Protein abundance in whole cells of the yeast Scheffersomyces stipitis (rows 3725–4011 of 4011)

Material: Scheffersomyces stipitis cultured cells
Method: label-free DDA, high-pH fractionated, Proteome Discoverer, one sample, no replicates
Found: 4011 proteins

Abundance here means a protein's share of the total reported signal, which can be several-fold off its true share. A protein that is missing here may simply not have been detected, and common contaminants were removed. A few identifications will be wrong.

PICST_68186 (Uncharacterized protein): 0.7 ppm; NPO2 (2-nitropropane dioxygenases): 0.7 ppm; PICST_72817 (NADH dehydrogenase [ubiquinone] 1 alpha subcomplex assembly factor 3): 0.69 ppm; BUL5 (Ubiquitination pathway protein): 0.69 ppm; PICST_47316 (Uncharacterized protein): 0.69 ppm; APC1 (Anaphase-promoting complex (APC), subunit 1 (Meiotic check point regulator/Tsg24)): 0.69 ppm; SIP5 (Protein involved in nutrient responses): 0.69 ppm; PICST_30962 (Rrn9 domain-containing protein): 0.69 ppm; PICST_31515 (Positive regulator of PUT genes): 0.69 ppm; SDS3 (Histone deacetylase and transcriptional regulator): 0.68 ppm; PICST_29980 (4-hydroxy-4-methyl-2-oxoglutarate aldolase): 0.68 ppm; RAD16 (Nucleotide excision repair protein): 0.68 ppm; PICST_35896 (Uncharacterized protein): 0.68 ppm; MIP1 (Mitochondrial DNA polymerase catalytic subunit): 0.67 ppm; PICST_70251 (CYK3 C-terminal Ig-like domain-containing protein): 0.67 ppm; NBP2 (Protein that interacts with Nap1, which is involved in histone assembly): 0.67 ppm; PICST_33243 (Suppressor of lethality of KEX2 GAS1 double null mutant protein 1): 0.67 ppm; RTC5 (Restriction of telomere capping protein 5): 0.67 ppm; CP52C (Cytochrome P450 52A6 (CYPLIIA6) (Alkane-inducible P450-ALK3)): 0.67 ppm; PICST_32611 (CENP-T_C domain-containing protein): 0.66 ppm; PICST_31373 (Uncharacterized protein): 0.66 ppm; AEF1 (Anion exchange family protein): 0.66 ppm; CFD1 (Cytosolic Fe-S cluster assembly factor CFD1): 0.66 ppm; PICST_30378 (Uncharacterized protein): 0.65 ppm; PICST_54094 (Fungal transcriptional regulatory protein): 0.65 ppm; PICST_90967 (Putative trehalase): 0.65 ppm; VMA7 (V-type proton ATPase subunit F): 0.65 ppm; PICST_46342 (Kinesin-like protein): 0.65 ppm; PICST_33357 (Helicase ATP-binding domain-containing protein): 0.64 ppm; PICST_68100 (Uncharacterized protein): 0.64 ppm.
PICST_87044 (Uncharacterized protein): 0.64 ppm; VAM6 (Vacuolar carboxypeptidase Y): 0.64 ppm; VPS34 (Phosphatidylinositol 3-kinase VPS34): 0.64 ppm; PICST_51473 (BTB domain-containing protein): 0.63 ppm; VPH2 (Vacuolar H+-ATPase assembly protein): 0.63 ppm; PICST_31458 (Uncharacterized protein): 0.63 ppm; PICST_82041 (Alpha-1,2-mannosyltransferase): 0.63 ppm; PICST_65369 (Uncharacterized protein): 0.63 ppm; PICST_32216 (Uncharacterized protein): 0.63 ppm; DML1 (Protein DML1): 0.62 ppm; PICST_68402 (Sister chromatid cohesion protein): 0.62 ppm; PICST_28190 (Uncharacterized protein): 0.62 ppm; MSN2 (Zf-C2H2 Zinc finger, C2H2 type): 0.62 ppm; PICST_32416 (Iwr1 domain-containing protein): 0.61 ppm; PICST_62219 (Pre-mRNA-splicing factor ISY1): 0.61 ppm; PICST_33797 (Uncharacterized protein): 0.61 ppm; NAF2.1 (DNA-binding proteins Bright/BRCAA1/RBP1): 0.6 ppm; PICST_51784 (Zn(2)-C6 fungal-type domain-containing protein): 0.6 ppm; ATG7 (Ubiquitin-like modifier-activating enzyme ATG7): 0.6 ppm; PICST_69833 (Uncharacterized protein): 0.59 ppm; RTC1 (Restriction of telomere capping protein 1): 0.59 ppm; SUL4 (Putative sulfate transporter): 0.59 ppm; PICST_54750 (DUF4484 domain-containing protein): 0.59 ppm; PICST_11073 (FHA domain-containing protein): 0.59 ppm; SEH1 (Epoxide hydrolase, soluble (SEH)): 0.58 ppm; RRG9 (Required for respiratory growth protein 9, mitochondrial): 0.58 ppm; PICST_66635 (Uncharacterized protein): 0.57 ppm; STP2 (Zf-C2H2 Zinc finger, C2H2 type): 0.57 ppm; PRP40 (Pre-mRNA processing protein): 0.57 ppm; PICST_32831 (GLOBIN domain-containing protein): 0.56 ppm.
PICST_54065 (AAA_16 domain-containing protein): 0.56 ppm; PICST_85551 (Uncharacterized protein): 0.56 ppm; PICST_62776 (ORC6 first cyclin-like domain-containing protein): 0.56 ppm; PICST_56382 (Phosphatidate cytidylyltransferase): 0.55 ppm; PICST_29833 (Uncharacterized protein): 0.55 ppm; PICST_38525 (DUF7082 domain-containing protein): 0.55 ppm; PICST_88634 (Nudix hydrolase domain-containing protein): 0.55 ppm; ATG11 (Autophagy-related protein 11): 0.55 ppm; PICST_28605 (Checkpoint protein RAD24-like helical bundle domain-containing protein): 0.55 ppm; OSM2 (Osmotic growth protein): 0.54 ppm; BGL3 (Beta-glucosidase): 0.54 ppm; PICST_52708 (ABC1 domain-containing protein): 0.54 ppm; MPS1 (Protein kinase): 0.54 ppm; PICST_25248 (Uncharacterized protein): 0.53 ppm; PICST_68149 (Uncharacterized protein): 0.53 ppm; LSB6 (Phosphatidyl inositol kinase involved in actin organization): 0.53 ppm; PICST_35816 (Protein kinase domain-containing protein): 0.52 ppm; PICST_31282 (Sporulation-specific protein SPO7): 0.52 ppm; PICST_74051 (Brr6_like_C_C domain-containing protein): 0.52 ppm; PICST_28659 (Gly-X carboxypeptidase): 0.52 ppm; PICST_33275 (Uncharacterized protein): 0.52 ppm; PICST_56776 (Zinc finger transcription factor of the LYS14 family): 0.51 ppm; KTR2 (Mannosyltransferase): 0.51 ppm; PICST_28643 (E3 ubiquitin-protein ligase): 0.51 ppm; PICST_36882 (UBIQUITIN_CONJUGAT_2 domain-containing protein): 0.51 ppm; PICST_83988 (non-specific serine/threonine protein kinase): 0.5 ppm; PICST_53894 (K Homology domain-containing protein): 0.5 ppm; STP22 (Putative ubiquitin receptor implicated in vacuolar targeting of plasma membrane proteins): 0.5 ppm; PICST_46059 (Uncharacterized protein): 0.5 ppm; GPI10 (Mannosyltransferase): 0.49 ppm.
PICST_85469 (Uncharacterized protein): 0.49 ppm; PDR6 (Member of the karyopherin-beta family): 0.49 ppm; PICST_62811 (Uncharacterized protein): 0.49 ppm; POA1 (ADP-ribose 1''-phosphate phosphatase): 0.48 ppm; PICST_58365 (RING-type domain-containing protein): 0.48 ppm; PICST_55080 (RNase III domain-containing protein): 0.48 ppm; PICST_30747 (Kinetochore protein Spc24): 0.48 ppm; BNA2 (Tryptophan 2,3-dioxygenase): 0.48 ppm; FST4 (Fungal transcriptional regulatory protein): 0.48 ppm; PCK1 (Phosphoenolpyruvate carboxykinase): 0.48 ppm; PICST_30184 (SLD3 domain-containing protein): 0.48 ppm; SUV3 (Mitochondrial RNA helicase): 0.47 ppm; MCO15 (Serine/threonine-protein phosphatase): 0.47 ppm; ALG1 (Beta-mannosyltransferase): 0.46 ppm; PPG1 (Serine/threonine-protein phosphatase): 0.46 ppm; PICST_15419 (Fungal Zn(2)-Cys(6) binuclear cluster): 0.46 ppm; PICST_54878 (Uncharacterized protein): 0.46 ppm; OPT6 (Oligopeptide transporter protein): 0.46 ppm; ARO9.1 (Aromatic amino acid aminotransferase II): 0.46 ppm; PICST_68010 (Uncharacterized protein): 0.46 ppm; PICST_28250 (ArAE_2 domain-containing protein): 0.45 ppm; PICST_32001 (Uncharacterized protein): 0.45 ppm; PICST_30568 (DUF788-domain-containing protein): 0.44 ppm; ERK1 (Mitogen-activated protein kinase): 0.44 ppm; MUC1.8 (Manno protein): 0.44 ppm; PICST_32389 (DUF2428 domain-containing protein): 0.44 ppm; PICST_32891 (Uncharacterized protein): 0.44 ppm; PICST_48488 (Rho GDP-dissociation inhibitor): 0.44 ppm; PICST_87042 (Protein phosphatase, calcineurin B): 0.43 ppm; PICST_34924 (DNA damage checkpoint protein LCD1): 0.43 ppm.
PICST_46734 (E2_bind domain-containing protein): 0.43 ppm; PSY2 (Platinum sensitivity protein): 0.43 ppm; PICST_39722 (PPIase cyclophilin-type domain-containing protein): 0.43 ppm; HUL5 (Ubiquitin-protein ligase (E3)): 0.43 ppm; CTA4 (Fungal transcriptional regulatory protein): 0.41 ppm; TOP3 (DNA topoisomerase): 0.41 ppm; PICST_49748 (SRR1 domain-containing protein): 0.4 ppm; PICST_31752 (Uncharacterized protein): 0.4 ppm; PICST_29128 (RNase MRP protein 1 RNA binding domain-containing protein): 0.4 ppm; STB3 (DNA-binding proteins Bright/BRCAA1/RBP1 and related proteins containing BRIGHT domain): 0.39 ppm; PICST_50119 (Uncharacterized protein): 0.39 ppm; PICST_62413 (Ubiquitin carboxyl-terminal hydrolase): 0.39 ppm; SFU1 (GATA type transcriptional activator of nitrogen-regulated genes): 0.39 ppm; PICST_40457 (AA_permease domain-containing protein): 0.39 ppm; PICST_54622 (Fe2OG dioxygenase domain-containing protein): 0.39 ppm; PTH2 (Gluconate transport-inducing protein): 0.38 ppm; CHM1 (Conserved hypothetical membrane protein): 0.38 ppm; CLB2 (G2/mitotic-specific cyclin): 0.38 ppm; PICST_30941 (J domain-containing protein): 0.37 ppm; PICST_46428 (Post-GPI attachment to proteins factor 3): 0.37 ppm; PICST_58550 (Vaculoar sorting protein): 0.37 ppm; SLY41.1 (Member of triose phosphate translocator family): 0.37 ppm; ATG2 (Autophagy-related protein 2): 0.37 ppm; PICST_60166 (DNA repair protein): 0.36 ppm; PICST_63040 (Rab-GAP TBC domain-containing protein): 0.36 ppm; MET30 (SCF complex F-box protein MET30): 0.36 ppm; PET112 (Glutamyl-tRNA(Gln) amidotransferase subunit B, mitochondrial): 0.35 ppm; MDR17 (Multidrug resistance protein 7): 0.35 ppm; SAP155 (SIT4 protein phosphatase-associated protein): 0.35 ppm; PICST_37566 (Uncharacterized protein): 0.35 ppm.
PICST_48995 (t-SNARE coiled-coil homology domain-containing protein): 0.35 ppm; PICST_29823 (Uncharacterized protein): 0.34 ppm; SIW14.3 (Putative tyrosine phosphatase): 0.34 ppm; PICST_28847 (Uncharacterized protein): 0.34 ppm; PTR3 (Transcriptional regulator of peptide transport): 0.33 ppm; PICST_52252 (Vacuolar membrane protein): 0.33 ppm; PICST_32931 (Uncharacterized protein): 0.33 ppm; PICST_56432 (WD_REPEATS_REGION domain-containing protein): 0.33 ppm; PICST_46379 (C3HC-type domain-containing protein): 0.33 ppm; PICST_29229 (Karyogamy protein): 0.33 ppm; MED8 (Mediator of RNA polymerase II transcription subunit 8): 0.33 ppm; PICST_44845 (NADH:quinone oxidoreductase): 0.32 ppm; PICST_46942 (RING-type domain-containing protein): 0.32 ppm; STM1 (Stomatin-like protein 3): 0.32 ppm; PICST_56356 (Beach-domain-containing protein): 0.32 ppm; PICST_29610 (Uncharacterized protein): 0.31 ppm; PICST_80838 (SSD domain-containing protein): 0.31 ppm; PICST_53063 (Protein transport protein SEC23): 0.31 ppm; PFK26 (6-phosphofructo-2-kinase): 0.3 ppm; COX16 (Cytochrome oxidase assembly): 0.28 ppm; PICST_53814 (Telomere length regulation protein ELG1): 0.28 ppm; PICST_61599 (Zn(2)-C6 fungal-type domain-containing protein): 0.27 ppm; PICST_67522 (Uncharacterized protein): 0.27 ppm; PICST_85558 (UBR-type domain-containing protein): 0.27 ppm; PICST_62134 (Uncharacterized protein): 0.27 ppm; PICST_50851 (A to I editase domain-containing protein): 0.27 ppm; ALG3 (Dol-P-Man:Man(5)GlcNAc(2)-PP-Dol alpha-1,3-mannosyltransferase): 0.26 ppm; SRB7 (Mediator of RNA polymerase II transcription subunit 21): 0.26 ppm; PICST_38480 (Serine/threonine kinase): 0.26 ppm; PICST_84869 (RING-type domain-containing protein): 0.26 ppm.
PICST_67290 (SCF-associated factor 1): 0.26 ppm; UGA3.1 (Zinc-finger transcription factor of the Zn(2)-Cys(6) binuclear cluster domain type): 0.26 ppm; PICST_58006 (TRP domain-containing protein): 0.26 ppm; PICST_22565 (Polyketide_cyc domain-containing protein): 0.25 ppm; HAP1.2 (Fungal transcriptional regulatory protein): 0.24 ppm; PICST_74808 (PRELI/MSF1 domain-containing protein): 0.24 ppm; RDH54 (Helicase): 0.24 ppm; PICST_35345 (DUF862 domain-containing protein): 0.24 ppm; IRS4 (Increased rDNA silencing protein 4): 0.24 ppm; PICST_32745 (Nefa_Nip30_N domain-containing protein): 0.24 ppm; PICST_31722 (Oxidation resistance): 0.24 ppm; ALD1 (Aldolase): 0.24 ppm; PICST_34948 (Uncharacterized protein): 0.24 ppm; PICST_67587 (Hypothetical serine rich protein): 0.23 ppm; PICST_53352 (Rho-GAP domain-containing protein): 0.23 ppm; PICST_33777 (Uncharacterized protein): 0.23 ppm; PICST_63445 (Ytp1 domain-containing protein): 0.22 ppm; YKU7 (ER membrane protein complex subunit 3): 0.22 ppm; PICST_57363 (Patatin-like phospholipase domain-containing protein): 0.22 ppm; FBX2 (F-box/LRR-repeat protein): 0.22 ppm; NGD3 (Naringenin 3-dioxygenase): 0.22 ppm; PICST_30943 (DASH complex subunit SPC34): 0.22 ppm; YMC3 (Mitochondrial carrier protein): 0.22 ppm; PICST_43323 (Mitochondrial inner membrane protease subunit): 0.21 ppm; MDM1 (Intermediate filament protein): 0.21 ppm; PICST_46506 (RRM domain-containing protein): 0.21 ppm; PICST_91380 (Uncharacterized protein): 0.21 ppm; PICST_61331 (Putative steroid binding protein 2): 0.2 ppm; PICST_29721 (Microtub_bd domain-containing protein): 0.2 ppm; PICST_66232 (Uncharacterized protein): 0.2 ppm.
ECH1 (Enoyl CoA hydratase): 0.2 ppm; APC11 (Ubiquitin-protein ligase Anaphase Promoting Complex): 0.2 ppm; PICST_35911 (Uncharacterized protein): 0.19 ppm; PICST_66631 (Cleavage/polyadenylation specificity factor A subunit C-terminal domain-containing protein): 0.19 ppm; PICST_24134 (Mitochondrial 15S rRNA processing factor CCM1): 0.19 ppm; DHK2 (Granaticin polyketide synthase putative ketoacyl reductase 2): 0.19 ppm; RIM101 (pH-response transcription factor pacC/RIM101-like protein): 0.19 ppm; MNT42 (Mannosyltransferases-like protein): 0.19 ppm; PICST_63848 (FAS1 domain-containing protein): 0.19 ppm; ATG5 (Autophagy protein 5): 0.19 ppm; PCF11 (Pre-mRNA cleavage and polyadenylation factor I component): 0.19 ppm; BCD1 (Box C/D snoRNA accumulation): 0.19 ppm; PICST_29116 (Uncharacterized protein): 0.19 ppm; RAD10 (SsDNA endonuclease and repair protein): 0.19 ppm; PICST_53074 (Uncharacterized protein): 0.19 ppm; CCH1 (Calcium channel protein): 0.19 ppm; ATE1 (Arginyl-tRNA-protein transferase): 0.18 ppm; PICST_42610 (Clathrin adaptor): 0.18 ppm; HAP1.3 (CYP1/HAP1-like protein): 0.18 ppm; PICST_57283 (Maf-like protein): 0.18 ppm; THI80 (Thiamine pyrophosphokinase): 0.18 ppm; P01344ups (Insulin-like growth factor II (Chain 25-91)): 0.18 ppm; PICST_87650 (Sorting nexin-41): 0.18 ppm; PICST_30231 (Uncharacterized protein): 0.17 ppm; CHK1 (Checkpoint kinase 1): 0.17 ppm; PICST_28111 (Zn-finger protein): 0.17 ppm; PICST_32615 (Zn(2)-C6 fungal-type domain-containing protein): 0.17 ppm; GEF1 (Chloride channel protein): 0.17 ppm; FAO1 (Long-chain-alcohol oxidase): 0.16 ppm; ESP1 (Separin protein): 0.16 ppm.
SRP40.3 (Hap4_Hap_bind domain-containing protein): 0.16 ppm; ASG1 (Asparaginase): 0.15 ppm; PICST_41297 (Pre-mRNA splicing factor affecting 3 splice site choice): 0.15 ppm; SGS1 (ATP-dependent DNA helicase): 0.14 ppm; PICST_60136 (RTR1-type domain-containing protein): 0.14 ppm; PICST_30503 (Uncharacterized protein): 0.13 ppm; PICST_32134 (Smr domain-containing protein): 0.13 ppm; PICST_30557 (rRNA-processing protein FYV7): 0.12 ppm; PICST_55651 (Part of protein complex with Sin3p and Stb1p): 0.12 ppm; PICST_29640 (SNRNP27 domain-containing protein): 0.12 ppm; ASA1 (ASTRA-associated protein 1): 0.12 ppm; PICST_46396 (Rab-GAP TBC domain-containing protein): 0.12 ppm; PICST_66350 (Uncharacterized protein): 0.12 ppm; HAP4 (Positive regulator of cytochrome C genes CYC1 and CYC7): 0.12 ppm; ARG83 (Transcription factor involved in arginine metabolism): 0.11 ppm; ARG81 (Component of the ARGR regulatory complex): 0.11 ppm; RPM2 (RNase P subunit): 0.11 ppm; PICST_83423 (inositol phosphorylceramide mannosyltransferase): 0.11 ppm; PICST_54178 (C2H2 zinc finger protein): 0.11 ppm; BUB3.1 (Cell cycle arrest protein): 0.11 ppm; PICST_17338 (Uncharacterized protein): 0.1 ppm; PICST_67542 (Uncharacterized protein): 0.1 ppm; CLB4 (B-type cyclin): 0.1 ppm; PICST_32773 (PQ-loop repeat-containing protein 1): 0.099 ppm; PICST_30715 (PX domain-containing protein): 0.093 ppm; PICST_59600 (Cell division control 14, SIN component): 0.093 ppm; SIR1 (NAD-dependent protein deacylase): 0.09 ppm; PICST_32944 (RGS domain-containing protein): 0.085 ppm; PICST_33758 (Uncharacterized protein): 0.084 ppm; RBP6 (DNA-binding proteins Bright/BRCAA1/RBP1 and related proteins containing BRIGHT domain-containing protein): 0.084 ppm.
FYV10 (Protein FYV10): 0.076 ppm; MUC1.9 (Mucin-like protein with chitinase features): 0.075 ppm; FEN4 (Putative permease, Suppressor of sulfoxyde ethionine Resistance Vitamin H transporter (H+/biotin symporter)): 0.075 ppm; PICST_32993 (EF-hand domain-containing protein): 0.069 ppm; PICST_36865 (Adjacent to HXT4): 0.066 ppm; PICST_40062 (Derlin): 0.06 ppm; PLC1 (Phosphoinositide phospholipase C): 0.059 ppm; ENA2 (P-type ATPase involved in Na+ efflux): 0.059 ppm; POP4 (Ribonuclease P protein subunit): 0.059 ppm; ATG17 (Autophagy-related protein 17): 0.043 ppm; PICST_41655 (Serine/threonine-protein kinase): 0.036 ppm; MRS512 (Hypothetical MRS512-like protein): 0.034 ppm; SIW14 (Tyrosine phosphatase): 0.032 ppm; FMO3 (Probable flavin-containing monooxygenase): 0.031 ppm; TGL2 (Triglyceride lipase-cholesterol esterase): 0.025 ppm; PICST_19605 (SET domain-containing protein): 0.024 ppm; DUS4 (tRNA-dihydrouridine synthase): 0.018 ppm.